# Mus musculus Cyp46a1 (Cholesterol 24-hydroxylase) [Q9WVK8]

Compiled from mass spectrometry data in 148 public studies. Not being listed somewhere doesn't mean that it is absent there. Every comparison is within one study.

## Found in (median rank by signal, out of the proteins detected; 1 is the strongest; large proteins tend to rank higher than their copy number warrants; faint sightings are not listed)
- forebrain excitatory neurons — rank 550 of 4700 (1 study)
- mixed forebrain culture — rank 690 of 3300 (1 study)
- thalamus — rank 1300 of 8800 (1 study)
- cortex — rank 1100 of 5400 (2 studies, 800 to 1300)
- cerebral cortex — rank 1200 of 4800 (14 studies, middle half 900 to 1600)
- mini-oocytes — rank 1400 of 6000 (1 study)
- prefrontal cortex — rank 1400 of 5600 (4 studies, 790 to 1700)
- striatum — rank 1400 of 5400 (8 studies, middle half 1300 to 1900)
- hippocampal neurons — rank 1700 of 7300 (2 studies, 1700 to 1800)
- corpus callosum — rank 1500 of 5100 (2 studies, 990 to 2000)
- brain — rank 1500 of 5200 (40 studies, middle half 1200 to 1800)
- hippocampus — rank 1600 of 4500 (35 studies, middle half 1400 to 1900)
- nucleus accumbens — rank 1500 of 3600 (2 studies, 1300 to 1600)
- cortical neurons — rank 2000 of 6000 (5 studies, 1300 to 2400)
- primary neurons — rank 2500 of 9200 (1 study)
- hypothalamus — rank 2200 of 6300 (5 studies, 1700 to 2300)
- brainstem — rank 2000 of 5000 (2 studies, 1800 to 2100)
- dentate gyrus granule cell layer — rank 1900 of 3700 (1 study)
- full-grown oocytes — rank 2000 of 4200 (1 study)
- astrocytes — rank 2600 of 6800 (2 studies, 2500 to 2600)
- forebrain — rank 2800 of 7600 (1 study)
- oocytes and preimplantation embryos — rank 1700 of 2600 (1 study)
- medial prefrontal cortex — rank 1600 of 2400 (1 study)
- frontal cortex — rank 2500 of 5400 (2 studies, 2400 to 2600)
- ventral tegmental area — rank 1900 of 3200 (1 study)
- oocytes — rank 2400 of 4700 (2 studies, 2200 to 2700)
- hippocampal CA pyramidal cell layer — rank 2100 of 3800 (1 study)
- olfactory bulb — rank 2500 of 4800 (2 studies, 1900 to 3100)
- inhibitory forebrain neurons — rank 2200 of 3800 (1 study)
- spinal cord — rank 2700 of 5300 (2 studies, 1700 to 3700)
- cerebellum — rank 3100 of 6500 (4 studies, 2400 to 3900)
- midbrain — rank 2800 of 5100 (1 study)
- cortico-hippocampal neurons — rank 2600 of 3800 (1 study)
- cultured hippocampal neurons — rank 3000 of 4400 (1 study)
- round spermatids — rank 4100 of 7000 (1 study)
- retina — rank 4000 of 6500 (2 studies, 3000 to 4900)
- dorsal root ganglion — rank 4800 of 7600 (2 studies, 3600 to 6100)

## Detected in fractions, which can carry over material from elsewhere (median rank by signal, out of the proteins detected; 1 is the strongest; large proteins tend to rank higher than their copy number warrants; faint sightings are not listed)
- hippocampus, autophagic vesicles — rank 260 of 1800 (1 study)
- forebrain, integral membranes — rank 360 of 1900 (1 study)
- cerebral cortex, synaptoneurosomes — rank 790 of 8600 (1 study)
- brain, synaptic vesicles — rank 510 of 3100 (1 study)
- brain, membranes — rank 630 of 3900 (3 studies, 530 to 680)
- brain, extracellular vesicles — rank 800 of 3700 (1 study)
- prefrontal cortex, synaptic membranes — rank 780 of 3100 (1 study)
- cerebral cortex, synaptosomes — rank 1100 of 6400 (2 studies, 850 to 1400)
- hippocampus, synaptosomes — rank 1100 of 4800 (3 studies, 440 to 1900)
- hippocampus, synaptic membranes — rank 850 of 2900 (1 study)
- striatum, synaptosomes — rank 1700 of 7800 (1 study)
- cortical neuron soma, soma — rank 1600 of 5800 (1 study)
- cerebral cortex, cytosol — rank 2300 of 8200 (1 study)

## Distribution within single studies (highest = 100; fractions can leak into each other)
- brain 100, liver 7, kidney 6
- cerebral cortex 100, hippocampus 67, cerebellum 34
- brain 100, liver 34, kidney 31
- brain 100, liver 37
- dorsal spinal cord 100, dorsal root ganglion 32
- frontal cortex 100, striatum 95, septum 84, olfactory bulb 79, down to cerebellum 28

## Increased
- 4 weeks vs 1 week of age [brain of C57BL/6J mice]: 2.2× (n=9)
- hepatocyte Tsc1 knockout vs wild type [livers of adult female mice after 24 h fasting]: 2.6× (n=4)
- 4F mini-oocytes (day 21) vs in vivo fully grown oocytes [oocyte-like cells (mini-oocytes) induced in culture from mouse embryonic stem cells vs fully grown oocytes collected from ovaries of mice]: 2.4× (n=3)
- 8F mini-oocytes (day 21) vs in vivo fully grown oocytes [oocyte-like cells (mini-oocytes) induced in culture from mouse embryonic stem cells vs fully grown oocytes collected from ovaries of mice]: 2.6× (n=3)
- postnatal day 5 vs day 2 [oocytes isolated from mouse ovaries]: 3.5× (n=6)
- zygotene vs leptotene spermatocytes [sorted male germ cells from mouse testis]: quantified only in Zygotene (n=3)
- early pachytene vs zygotene spermatocytes [sorted male germ cells from mouse testis]: 8.3× (n=3)

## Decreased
- aged vs postnatal day 25 [brain of mice]: 4.6× (n=3)
- DEN-induced tumor vs saline-treated liver [mitochondria isolated from liver of adult C3H/HeJ mice]: 14× (n=8)
- DEN-induced tumor vs nontumor tissue of DEN-treated mice [mitochondria isolated from liver of adult C3H/HeJ mice]: 8.1× (n=9)
- hepatocyte Tsc1 knockout with RagA GTP vs wild type [livers of adult female mice after 24 h fasting]: 1.4× (n=4)
- postnatal day 15 vs day 10 [oocytes isolated from mouse ovaries]: 2.6× (n=6)

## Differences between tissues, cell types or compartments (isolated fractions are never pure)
- brain capillary fraction vs whole brain lysate [Mus musculus]: 2.2× lower (n=4)
- isolated brain endothelial cells vs full brain tissue [Mus musculus]: 55× lower (n=4)
- cerebellum vs hippocampus, males [Mus musculus synaptic membranes]: 5.4× lower (n=4)
- cerebellum vs frontal cortex [Mus musculus]: 3.5× lower (n=8)
- dorsal spinal cord vs dorsal root ganglia [Mus musculus]: 3.2× higher (n=6)
- hippocampus vs cerebral cortex [Mus musculus]: 1.8× lower (n=16)
- kidney vs brain [Mus musculus]: 16× lower (n=2)
- kidney vs brain [Mus musculus]: 3.3× lower (n=2)
- liver vs brain [Mus musculus]: 14× lower (n=2)
- liver vs brain [Mus musculus]: 3× lower (n=2)